Homo sapiens BCAR3 – Breast cancer anti-estrogen resistance protein 3 [O75815] (entries 1 to 161 of 323)

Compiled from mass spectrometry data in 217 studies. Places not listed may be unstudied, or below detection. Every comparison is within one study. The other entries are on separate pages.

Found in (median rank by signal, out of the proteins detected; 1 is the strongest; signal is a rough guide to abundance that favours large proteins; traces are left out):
- HPAC cells — no. 1000 of 6100 (1 study)
- SCaBER cells — no. 980 of 5400 (1 study)
- MDA-MB-231-LM2 cells — no. 1100 of 5600 (1 study)
- 1321N1 cells — no. 1700 of 11000 (1 study)
- HUVEC-CS cells — no. 1500 of 5900 (1 study)
- SaOS-2 cells — no. 1800 of 7000 (1 study)
- K029A cells — no. 1700 of 6300 (1 study)
- IMR-90 cells — no. 1900 of 7500 (1 study)
- BT-549 cells — no. 2000 of 7000 (3 studies, 1900 to 2300)
- BLM cells — no. 2100 of 7700 (1 study)
- A431/CCKBR cells — no. 1500 of 3500 (1 study)
- kidney tubular epithelial cells — no. 2400 of 9200 (1 study)
- SW1990 cells — no. 2200 of 7000 (1 study)
- MDA-MB-231 cells — no. 2000 of 6000 (18 studies, middle half 1700 to 2700)
- HT-1080 cells — no. 2100 of 6200 (4 studies, 1600 to 2700)
- JHOC-5 cells — no. 2200 of 6900 (2 studies, 1300 to 3100)
- TIG-3 cells — no. 2200 of 6700 (1 study)
- 1BR3-hTERT cells — no. 2400 of 7400 (1 study)
- ES-2 cells — no. 2000 of 4800 (1 study)
- luminal progenitor cells — no. 2200 of 5800 (1 study)
- HFFF2 cells — no. 2300 of 6700 (1 study)
- OE33 cells — no. 2200 of 5500 (1 study)
- bladder cancer cell lines — no. 2100 of 4900 (1 study)
- SCC13 cells — no. 2100 of 4400 (1 study)
- LM3 cells — no. 2300 of 5300 (1 study)
- meibomian gland carcinoma cells — no. 1900 of 3800 (1 study)
- OV231 cells — no. 2700 of 7200 (1 study)
- NCI-H2030 cells — no. 2500 of 6200 (1 study)
- UM-UC-3 cells — no. 2300 of 5200 (1 study)
- A375 cells — no. 2500 of 6200 (7 studies, 2000 to 3100)
- skin fibroblasts — no. 2100 of 4500 (3 studies, 420 to 2900)
- fibroblasts (Homo sapiens with Murine respirovirus) — no. 2800 of 7300 (1 study)
- SQ20B cells — no. 1800 of 3200 (1 study)
- fibroblasts — no. 2800 of 7300 (1 study)
- N/TERT keratinocytes — no. 2200 of 4700 (1 study)
- Panc 10.05 cells — no. 2400 of 5500 (1 study)
- prostate cancer cells — no. 2300 of 4500 (2 studies, 1200 to 3400)
- dermal fibroblasts — no. 2600 of 5800 (3 studies, 2600 to 4200)
- A375R cells — no. 2600 of 5600 (1 study)
- RERF-LC-KJ cells — no. 2000 of 3300 (1 study)
- NCH82 cells — no. 1800 of 2600 (1 study)
- HPAF-II cells — no. 2400 of 4900 (1 study)
- QH cells — no. 2100 of 3500 (1 study)
- T47D cells — no. 2700 of 5900 (3 studies, 2400 to 3900)
- A431 cells — no. 3200 of 8000 (2 studies, 2700 to 3600)
- MIA PaCa-2 cells — no. 2800 of 6100 (8 studies, middle half 2300 to 3000)
- MFM223 and MDA-MB-231 cells — no. 3000 of 6900 (1 study)
- Capan-2 cells — no. 2500 of 4900 (1 study)
- Patu-T cells — no. 1900 of 2800 (1 study)
- mesenchymal stem cells — no. 3200 of 7500 (1 study)
- BJ-5ta cells — no. 3000 of 6400 (1 study)
- ovarian clear cell carcinoma cells — no. 3000 of 6100 (1 study)
- PC-3 cells — no. 3100 of 6600 (6 studies, 2200 to 3900)
- Hs 578T cells — no. 2900 of 5600 (2 studies, 2400 to 3400)
- PSN1 cells — no. 3600 of 8900 (1 study)
- hTERT RPE-1 cells — no. 3400 of 7800 (2 studies, 1300 to 5500)
- keratinocytes — no. 2600 of 4600 (2 studies, 2500 to 2800)
- HCT116 cells — no. 3600 of 8200 (4 studies, 3000 to 5000)
- SW480 cells — no. 3700 of 8500 (3 studies, 3500 to 4000)
- OVCAR-8 cells — no. 3100 of 6000 (1 study)
- SK-HEP-1 cells — no. 2400 of 3600 (1 study)
- pancreatic cancer cells — no. 3400 of 7000 (2 studies, 2800 to 4000)
- OECM-1 cells — no. 3300 of 6700 (1 study)
- SUM159PT cells — no. 3300 of 6400 (3 studies, 3200 to 3600)
- SiHa cells (Homo sapiens with Human papillomavirus type 16) — no. 2600 of 3900 (1 study)
- HPNE cells — no. 3000 of 4900 (1 study)
- HFFF-TERT fibroblasts (Homo sapiens with human cytomegalovirus) — no. 3200 of 5800 (1 study)
- HaCaT cells — no. 3600 of 7100 (4 studies, 990 to 5500)
- tumor pericytes — no. 3200 of 5600 (1 study)
- HFFF2 cells (Homo sapiens with Human betaherpesvirus 5) — no. 3500 of 6800 (1 study)
- HMC3 cells — no. 3900 of 8200 (1 study)
- RCC4 cells — no. 3400 of 6300 (1 study)
- CaOV3 cells — no. 3100 of 5000 (1 study)
- A-498 cells — no. 3700 of 7400 (1 study)
- DU145 cells — no. 3500 of 6200 (2 studies)
- D283 Med cells — no. 4400 of 9600 (1 study)
- foreskin fibroblasts — no. 3800 of 7200 (1 study)
- MDA-MB-468 cells — no. 4100 of 8200 (2 studies, 3800 to 4300)
- NCI-H1568 cells — no. 3800 of 7200 (1 study)
- cancer-associated fibroblasts — no. 3600 of 6400 (1 study)
- cancer cell lines — no. 3800 of 6600 (1 study)
- ARPE-19 cells — no. 4200 of 8300 (1 study)
- breast tumor — no. 3200 of 4900 (1 study)
- Huh7 cells — no. 4300 of 8600 (2 studies, 3300 to 5400)
- EA.hy926 cells — no. 4200 of 7900 (2 studies, 3900 to 4500)
- MCF10A cells — no. 4000 of 7300 (4 studies, 3400 to 5400)
- cholangiocytes — no. 4200 of 7500 (1 study)
- placenta barrier model — no. 4100 of 7000 (1 study)
- mesangial cells — no. 4000 of 6800 (1 study)
- GAMG cells — no. 4100 of 7000 (2 studies, 3500 to 4600)
- low-grade serous ovarian carcinoma cell lines — no. 3600 of 5500 (1 study)
- SK-MEL-28 cells — no. 5100 of 11000 (1 study)
- BT-474 cells — no. 4200 of 7300 (2 studies, 2400 to 6000)
- LX-2 cells — no. 4200 of 7300 (2 studies, 3800 to 4600)
- EGI-1 cells — no. 3800 of 5800 (1 study)
- A549 cells (Homo sapiens with Severe acute respiratory syndrome coronavirus 2) — no. 4000 of 6000 (2 studies, 3200 to 4800)
- SNU-C5 cells — no. 4600 of 8000 (1 study)
- SNU-C5 cells (Homo sapiens with Escherichia coli) — no. 5000 of 9100 (1 study)
- LPS141 cells — no. 4300 of 6600 (1 study)
- HT-29 cells — no. 4800 of 8300 (4 studies, 4400 to 5900)
- A549 cells — no. 4600 of 7500 (8 studies, middle half 3900 to 4800)
- HaCaT cells (Homo sapiens with Human alphaherpesvirus 1) — no. 4000 of 5800 (1 study)
- EBC-1 cells — no. 4500 of 7100 (1 study)
- bone marrow mesenchymal stem cells — no. 4500 of 7100 (1 study)
- PANC-1 cells — no. 4800 of 7800 (1 study)
- SNU-423 cells — no. 4400 of 6600 (1 study)
- iPSC-derived astrocytes (Homo sapiens with JC polyomavirus) — no. 4700 of 7600 (1 study)
- MCF7 cells — no. 4800 of 7700 (2 studies, 3600 to 6000)
- H441 cells — no. 4800 of 7700 (2 studies, 4500 to 5100)
- MD55A3 cells — no. 4800 of 7700 (1 study)
- SK-MEL-147 cells — no. 5000 of 8000 (1 study)
- urothelial cells — no. 4900 of 7500 (1 study)
- trophectoderm-like cells — no. 5300 of 8600 (1 study)
- urothelial cells (Homo sapiens with BK polyomavirus) — no. 4900 of 7500 (1 study)
- KYSE-270 cells — no. 5200 of 8300 (1 study)
- COR-L24 cells — no. 5300 of 8500 (1 study)
- embryoid bodies — no. 4900 of 7200 (1 study)
- renal proximal tubular epithelial cells (Homo sapiens with BK polyomavirus) — no. 5100 of 7500 (1 study)
- LS180 cells — no. 6100 of 11000 (1 study)
- renal proximal tubular epithelial cells — no. 5100 of 7500 (1 study)
- osteosarcoma cells — no. 4900 of 7100 (1 study)
- lung endothelial cells — no. 5500 of 8500 (1 study)
- SK-MEL-2 cells — no. 5400 of 8000 (1 study)
- endothelial colony forming cells — no. 5500 of 8300 (1 study)
- liver endothelial cells — no. 5600 of 8400 (1 study)
- NCI-H1975 cells — no. 5400 of 7900 (1 study)
- kidney endothelial cells — no. 5600 of 8500 (1 study)
- cardiac endothelial cells — no. 5700 of 8400 (1 study)
- aortic endothelial cells — no. 5700 of 8600 (1 study)
- brain endothelial cells — no. 5700 of 8500 (1 study)
- lentoid bodies — no. 5900 of 8700 (1 study)
- embryonic stem cells — no. 6100 of 9000 (1 study)
- U2OS cells — no. 6300 of 9300 (2 studies, 6000 to 6600)

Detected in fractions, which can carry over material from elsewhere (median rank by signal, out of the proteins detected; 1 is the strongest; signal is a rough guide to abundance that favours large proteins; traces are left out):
- BJAB cells, cell surface — no. 12 of 940 (1 study)
- fibroblasts, cytosol — no. 1200 of 6100 (1 study)
- fibroblasts, cytosol (Homo sapiens with Murine respirovirus) — no. 1300 of 5900 (1 study)
- fibroblasts, organelles (Homo sapiens with Murine respirovirus) — no. 1600 of 6700 (1 study)
- fibroblasts, organelles — no. 1900 of 6700 (1 study)

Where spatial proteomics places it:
- cytosol — SGBS adipocytes, SGBS preadipocytes
- nucleus (UniProt gives cytoplasm and cell junction) — U2OS cells
- centrosome — HEK293 cells
- cytoplasm — liver

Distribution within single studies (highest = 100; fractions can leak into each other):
- pleura cancer cell lines 100, thyroid cancer cells 75, urinary tract cancer cells 35, central nervous system cancer cell lines 32, down to haematopoietic and lymphoid cancer cell lines 12
- BT-549 cells 100, HCC1937 cells 75, HCC1954 cells 57, HCC70 cells 54, down to LCC2 cells 28
- HCC38 cells 100, MDA-MB-157 cells 78, T47D cells 73, HCC1419 cells 70, down to MCF7 cells 39
- BT-549 cells 100, MDA-MB-231 cells 71, SUM185PE cells 59, MDA-MB-453 cells 59, down to HCC2157 cells 38
- foreskin fibroblasts 100, embryoid bodies 51, embryonic stem cells 37
- KOPN-8 cells 100, NALM-6 cells 67, HAL-01 cells 54, Kasumi-2 cells 48, down to Jurkat cells 3
- RPE1 cells 100, U2OS cells 36, HCT116 cells 32, HEK293T cells 13
- SNU-387 cells 100, PH5CH hepatocytes 60, HLE cells 15, HuH-1 cells 13, down to Hep3B cells 1
- BLM cells 100, A431 cells 71, LPS141 cells 25, SK-MEL-147 cells 17, down to MCF7 cells 5
- HPAC cells 100, SW1990 cells 38, Panc 10.05 cells 28, MIA PaCa-2 cells 19, down to AsPC-1 cells 4
- SNU-387 cells 100, PH5CH cells 60, PH5CM-LTb1 cells 57, PH5CH-LTm cells 52, down to Hep3B cells 1
- ES-2 cells 100, CaOV3 cells 51, JHOC-5 cells 47, KURAMOCHI cells 15

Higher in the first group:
- SARS-CoV-2 infection vs mock, both vehicle-treated — primary normal human bronchial epithelial cells (NHBE) grown in culture — 1.6x (n=6)
- 3D culture vs 2D culture — human C3A hepatocellular carcinoma cells — 2x (n=3)
- differentiated cells vs stem cells — differentiated epithelial cells of human colon organoids grown in vitro vs stem cells of human colon organoids grown in vitro — 1.9x (n=3)
- cortical organoids (IDMA medium) vs undifferentiated iPSCs — 10-week cortical organoids differentiated from human induced pluripotent stem cells vs human induced pluripotent stem cells (UCLiOO017-A-1 line) — quantified only in IDMA organoid (n=3)
- cortical organoids (BrainPhys medium) vs undifferentiated iPSCs — 10-week cortical organoids differentiated from human induced pluripotent stem cells vs human induced pluripotent stem cells (UCLiOO017-A-1 line) — quantified only in BrainPhys organoid (n=3)
- covalent PIN1 inhibitor CL41 vs DMSO — cultured human cells — 1.3x (n=2)
- covalent PIN1 inhibitor CL71 vs DMSO — cultured human cells — 1.4x (n=2)